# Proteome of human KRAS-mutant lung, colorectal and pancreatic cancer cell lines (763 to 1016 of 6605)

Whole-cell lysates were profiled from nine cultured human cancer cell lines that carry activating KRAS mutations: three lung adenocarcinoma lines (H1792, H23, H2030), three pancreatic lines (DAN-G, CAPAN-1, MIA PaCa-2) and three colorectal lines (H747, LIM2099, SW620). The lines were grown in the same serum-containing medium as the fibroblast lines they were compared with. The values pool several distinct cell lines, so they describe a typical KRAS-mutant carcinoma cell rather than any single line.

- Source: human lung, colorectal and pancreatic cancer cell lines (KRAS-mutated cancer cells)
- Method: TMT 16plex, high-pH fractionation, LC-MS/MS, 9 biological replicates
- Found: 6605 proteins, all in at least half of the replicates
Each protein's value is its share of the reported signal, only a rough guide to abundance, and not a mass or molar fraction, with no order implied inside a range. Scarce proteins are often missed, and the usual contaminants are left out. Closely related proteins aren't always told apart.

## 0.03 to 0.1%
- 3-ketoacyl-CoA thiolase, mitochondrial (ACAA2)
- Anillin (ANLN)
- Annexin A3 (ANXA3)
- AP-2 complex subunit alpha-1 (AP2A1)
- Rho GTPase-activating protein 17 (ARHGAP17)
- Activating signal cointegrator 1 complex subunit 3 (ASCC3)
- Asparagine synthetase [glutamine-hydrolyzing] (ASNS)
- ATP synthase F(1) complex subunit gamma, mitochondrial (ATP5F1C)
- Ataxin-10 (ATXN10)
- Bcl-2-associated transcription factor 1 (BCLAF1)
- Ribosome biogenesis protein BRX1 homolog (BRIX1)
- Calretinin (CALB2)
- Caveolae-associated protein 1 (CAVIN1)
- Parafibromin (CDC73)
- 2',3'-cyclic-nucleotide 3'-phosphodiesterase (CNP)
- Coatomer subunit epsilon (COPE)
- COP9 signalosome complex subunit 4 (COPS4)
- Cytochrome c oxidase subunit 5A, mitochondrial (COX5A)
- Cytochrome c oxidase subunit 5B, mitochondrial (COX5B)
- Beta-catenin-like protein 1 (CTNNBL1)
- Cullin-2 (CUL2)
- Acyl-CoA-binding protein (DBI)
- Drebrin (DBN1)
- ATP-dependent RNA helicase DDX3X (DDX3X)
- Probable ATP-dependent RNA helicase DDX47 (DDX47)
- H/ACA ribonucleoprotein complex subunit DKC1 (DKC1)
- Dynamin-2 (DNM2)
- Developmentally-regulated GTP-binding protein 1 (DRG1)
- Destrin (DSTN)
- Thymidylate kinase (DTYMK)
- Delta(3,5)-Delta(2,4)-dienoyl-CoA isomerase, mitochondrial (ECH1)
- Eukaryotic translation initiation factor 3 subunit M (EIF3M)
- Band 4.1-like protein 2 (EPB41L2)
- Ephrin type-A receptor 2 (EPHA2)
- Erlin-2 (ERLIN2)
- ERO1-like protein alpha (ERO1A)
- Constitutive coactivator of PPAR-gamma-like protein 1 (FAM120A)
- Peptidyl-prolyl cis-trans isomerase FKBP3 (FKBP3)
- RNA-binding protein FUS (FUS)
- Gamma-glutamylcyclotransferase (GGCT)
- Bifunctional UDP-N-acetylglucosamine 2-epimerase/N-acetylmannosamine kinase (GNE)
- Golgin subfamily A member 3 (GOLGA3)
- GrpE protein homolog 1, mitochondrial (GRPEL1)
- Heterogeneous nuclear ribonucleoprotein A0 (HNRNPA0)
- Heterogeneous nuclear ribonucleoprotein U-like protein 1 (HNRNPUL1)
- Hydroxysteroid dehydrogenase-like protein 2 (HSDL2)
- Kinesin-like protein KIF11 (KIF11)
- Vesicular integral-membrane protein VIP36 (LMAN2)
- m-AAA protease-interacting protein 1, mitochondrial (MAIP1)
- Methylcrotonoyl-CoA carboxylase beta chain, mitochondrial (MCCC2)
- Metastasis-associated protein MTA2 (MTA2)
- Nucleosome assembly protein 1-like 4 (NAP1L4)
- Condensin complex subunit 3 (NCAPG)
- Nucleolar complex protein 3 homolog (NOC3L)
- Protein O-GlcNAcase (OGA)
- Ubiquitin thioesterase OTUB1 (OTUB1)
- Platelet-activating factor acetylhydrolase IB subunit beta (PAFAH1B1)
- Protein-L-isoaspartate(D-aspartate) O-methyltransferase (PCMT1)
- Prefoldin subunit 5 (PFDN5)
- ATP-dependent 6-phosphofructokinase, muscle type (PFKM)
- Plakophilin-3 (PKP3)
- Protein phosphatase 1 regulatory subunit 12A (PPP1R12A)
- cAMP-dependent protein kinase type II-alpha regulatory subunit (PRKAR2A)
- U4/U6 small nuclear ribonucleoprotein Prp4 (PRPF4)
- Peroxiredoxin-like 2A (PRXL2A)
- Prosaposin (PSAP)
- UV excision repair protein RAD23 homolog B (RAD23B)
- RNA-binding protein 28 (RBM28)
- Ribonuclease inhibitor (RNH1)
- Large ribosomal subunit protein eL30 (RPL30)
- Small ribosomal subunit protein eS4, X isoform (RPS4X)
- Protein S100-A10 (S100A10)
- Sec1 family domain-containing protein 1 (SCFD1)
- S-phase kinase-associated protein 1 (SKP1)
- Sorting nexin-6 (SNX6)
- Signal recognition particle subunit SRP68 (SRP68)
- Signal recognition particle receptor subunit alpha (SRPRA)
- Signal transducing adapter molecule 1 (STAM)
- Protein SGT1 homolog (SUGT1)
- SUN domain-containing protein 1 (SUN1)
- Nesprin-2 (SYNE2)
- Tubulin-specific chaperone A (TBCA)
- Transmembrane protein 214 (TMEM214)
- Pre-rRNA-processing protein TSR1 homolog (TSR1)
- E3 ubiquitin-protein ligase UBR5 (UBR5)
- Protein unc-45 homolog A (UNC45A)
- Ubiquitin carboxyl-terminal hydrolase 10 (USP10)
- Vacuolar protein sorting-associated protein 26A (VPS26A)
- 14-3-3 protein gamma (YWHAG)

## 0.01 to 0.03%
- Multidrug resistance-associated protein 1 (ABCC1)
- ATP-binding cassette sub-family F member 1 (ABCF1)
- Cytoplasmic aconitate hydratase (ACO1)
- Afadin (AFDN)
- Protein ELYS (AHCTF1)
- Activator of 90 kDa heat shock protein ATPase homolog 1 (AHSA1)
- AH receptor-interacting protein (AIP)
- GTP:AMP phosphotransferase AK3, mitochondrial (AK3)
- A-kinase anchor protein 9 (AKAP9)
- Aldo-keto reductase family 1 member A1 (AKR1A1)
- Retinaldehyde dehydrogenase 3 (ALDH1A3)
- Aldehyde dehydrogenase, mitochondrial (ALDH2)
- THO complex subunit 4 (ALYREF)
- Acidic leucine-rich nuclear phosphoprotein 32 family member B (ANP32B)
- Annexin A11 (ANXA11)
- Annexin A4 (ANXA4)
- Rho guanine nucleotide exchange factor 1 (ARHGEF1)
- Actin-related protein 2/3 complex subunit 3 (ARPC3)
- ATP synthase peripheral stalk subunit b, mitochondrial (ATP5PB)
- Large proline-rich protein BAG6 (BAG6)
- BAR/IMD domain-containing adapter protein 2 (BAIAP2)
- Bystin (BYSL)
- Complement component 1 Q subcomponent-binding protein, mitochondrial (C1QBP)
- Calcium-binding protein 39 (CAB39)
- Calpain small subunit 1 (CAPNS1)
- Catalase (CAT)
- Caveolin-1 (CAV1)
- Carbonyl reductase [NADPH] 1 (CBR1)
- PAT complex subunit CCDC47 (CCDC47)
- Centrosomal protein of 170 kDa (CEP170)
- Calcium homeostasis endoplasmic reticulum protein (CHERP)
- Protein CIP2A (CIP2A)
- UMP-CMP kinase (CMPK1)
- Cleavage stimulation factor subunit 3 (CSTF3)
- Cullin-1 (CUL1)
- CYFIP-related Rac1 interactor B (CYRIB)
- Dynactin subunit 2 (DCTN2)
- Spliceosome RNA helicase DDX39B (DDX39B)
- ATP-dependent DNA/RNA helicase DHX36 (DHX36)
- Death-inducer obliterator 1 (DIDO1)
- DnaJ homolog subfamily C member 2 (DNAJC2)
- EH domain-containing protein 4 (EHD4)
- Eukaryotic translation initiation factor 1A, X-chromosomal (EIF1AX)
- Eukaryotic translation initiation factor 2A (EIF2A)
- ER membrane protein complex subunit 1 (EMC1)
- Epiplakin (EPPK1)
- Endoplasmic reticulum aminopeptidase 1 (ERAP1)
- ELKS/Rab6-interacting/CAST family member 1 (ERC1)
- ESF1 homolog (ESF1)
- rRNA 2'-O-methyltransferase fibrillarin (FBL)
- Peptidyl-prolyl cis-trans isomerase FKBP10 (FKBP10)
- Flotillin-2 (FLOT2)
- Protein furry homolog-like (FRYL)
- Far upstream element-binding protein 3 (FUBP3)
- Cyclin-G-associated kinase (GAK)
- Glycerol-3-phosphate dehydrogenase, mitochondrial (GPD2)
- E3 ubiquitin-protein ligase HECTD1 (HECTD1)
- Lymphoid-specific helicase (HELLS)
- 3-hydroxyisobutyryl-CoA hydrolase, mitochondrial (HIBCH)
- High mobility group protein B2 (HMGB2)
- Importin-9 (IPO9)
- Ras GTPase-activating-like protein IQGAP3 (IQGAP3)
- IST1 homolog (IST1)
- KH domain-containing, RNA-binding, signal transduction-associated protein 1 (KHDRBS1)
- Kinesin-like protein KIF2C (KIF2C)
- La-related protein 4B (LARP4B)
- Leucine-rich repeat flightless-interacting protein 1 (LRRFIP1)
- Mediator of DNA damage checkpoint protein 1 (MDC1)
- MTOR-associated protein MEAK7 (MEAK7)
- Helicase MOV-10 (MOV10)
- 3-mercaptopyruvate sulfurtransferase (MPST)
- Large ribosomal subunit protein mL39 (MRPL39)
- Unconventional myosin-Ie (MYO1E)
- Nascent polypeptide-associated complex subunit alpha (NACA)
- Gamma-soluble NSF attachment protein (NAPG)
- NADH dehydrogenase [ubiquinone] 1 alpha subcomplex subunit 9, mitochondrial (NDUFA9)
- NADH dehydrogenase [ubiquinone] iron-sulfur protein 3, mitochondrial (NDUFS3)
- NADH dehydrogenase [ubiquinone] flavoprotein 1, mitochondrial (NDUFV1)
- Omega-amidase NIT2 (NIT2)
- 60S ribosomal export protein NMD3 (NMD3)
- Nucleolar protein 14 (NOP14)
- Nucleolar protein 58 (NOP58)
- Sterol-4-alpha-carboxylate 3-dehydrogenase, decarboxylating (NSDHL)
- NudC domain-containing protein 1 (NUDCD1)
- Nuclear pore complex protein Nup160 (NUP160)
- Nuclear pore complex protein Nup214 (NUP214)
- Nucleoporin p54 (NUP54)
- Nuclear pore glycoprotein p62 (NUP62)
- Succinyl-CoA:3-ketoacid coenzyme A transferase 1, mitochondrial (OXCT1)
- Prolyl 4-hydroxylase subunit alpha-1 (P4HA1)
- Protein mono-ADP-ribosyltransferase PARP4 (PARP4)
- Lymphokine-activated killer T-cell-originated protein kinase (PBK)
- Prenylcysteine oxidase 1 (PCYOX1)
- Pyruvate dehydrogenase protein X component, mitochondrial (PDHX)
- Xaa-Pro dipeptidase (PEPD)
- Phosphoribosylformylglycinamidine synthase (PFAS)
- Phosphopentomutase (PGM2)
- Membrane-associated progesterone receptor component 1 (PGRMC1)
- Procollagen-lysine,2-oxoglutarate 5-dioxygenase 1 (PLOD1)
- Multifunctional procollagen lysine hydroxylase and glycosyltransferase LH3 (PLOD3)
- Mitochondrial-processing peptidase subunit beta (PMPCB)
- Amidophosphoribosyltransferase (PPAT)
- Liprin-alpha-1 (PPFIA1)
- Serine/threonine-protein phosphatase 2A 56 kDa regulatory subunit delta isoform (PPP2R5D)
- Serine/threonine-protein phosphatase 6 regulatory subunit 3 (PPP6R3)
- U4/U6 small nuclear ribonucleoprotein Prp31 (PRPF31)
- 26S proteasome non-ATPase regulatory subunit 6 (PSMD6)
- 26S proteasome non-ATPase regulatory subunit 7 (PSMD7)
- Proteasome activator complex subunit 2 (PSME2)
- Prostaglandin E synthase 2 (PTGES2)
- Tyrosine-protein phosphatase non-receptor type 11 (PTPN11)
- Ras-related protein Rab-14 (RAB14)
- Rap1 GTPase-GDP dissociation stimulator 1 (RAP1GDS1)
- RNA-binding protein 25 (RBM25)
- Telomere-associated protein RIF1 (RIF1)
- mRNA cap guanine-N(7) methyltransferase (RNMT)
- Rho-associated protein kinase 2 (ROCK2)
- Replication protein A 70 kDa DNA-binding subunit (RPA1)
- Large ribosomal subunit protein eL18 (RPL18)
- Small ribosomal subunit protein uS10 (RPS20)
- Ribonucleoside-diphosphate reductase subunit M2 (RRM2)
- Ribosomal RNA processing protein 1 homolog B (RRP1B)
- Deoxynucleoside triphosphate triphosphohydrolase SAMHD1 (SAMHD1)
- Protein transport protein Sec16A (SEC16A)
- Protein transport protein Sec23A (SEC23A)
- Translocation protein SEC63 homolog (SEC63)
- Leukocyte elastase inhibitor (SERPINB1)
- Serpin B6 (SERPINB6)
- Serpin B9 (SERPINB9)
- SH3 domain-containing kinase-binding protein 1 (SH3KBP1)
- Shootin-1 (SHTN1)
- Superkiller complex protein 3 (SKIC3)
- ADP/ATP translocase 2 (SLC25A5)
- U2 small nuclear ribonucleoprotein A' (SNRPA1)
- Small nuclear ribonucleoprotein-associated proteins B and B' (SNRPB)
- Sorting nexin-1 (SNX1)
- Kinetochore protein Spc24 (SPC24)
- Serine/arginine repetitive matrix protein 1 (SRRM1)
- Syntaxin-binding protein 2 (STXBP2)
- Synapse-associated protein 1 (SYAP1)
- Transducin beta-like protein 3 (TBL3)
- Transcription elongation factor A protein 1 (TCEA1)
- Testin (TES)
- THO complex subunit 3 (THOC3)
- Thimet oligopeptidase (THOP1)
- Triokinase/FMN cyclase (TKFC)
- Transmembrane protein 192 (TMEM192)
- Tropomodulin-3 (TMOD3)
- Thioredoxin-related transmembrane protein 1 (TMX1)
- 182 kDa tankyrase-1-binding protein (TNKS1BP1)
- Tumor protein D54 (TPD52L2)
- Tropomyosin alpha-4 chain (TPM4)
- Targeting protein for Xklp2 (TPX2)
- Thyroid receptor-interacting protein 11 (TRIP11)
- Tubulin alpha-4A chain (TUBA4A)
- Alpha-taxilin (TXLNA)
- Ubiquitin carboxyl-terminal hydrolase isozyme L5 (UCHL5)
- E3 ubiquitin-protein ligase UHRF1 (UHRF1)
- Ubiquitin carboxyl-terminal hydrolase 39 (USP39)
- U3 small nucleolar RNA-associated protein 15 homolog (UTP15)
- Xaa-Pro aminopeptidase 1 (XPNPEP1)
- 14-3-3 protein beta/alpha (YWHAB)
- 14-3-3 protein theta (YWHAQ)
- Zinc finger RNA-binding protein (ZFR)
- Zinc finger protein 638 (ZNF638)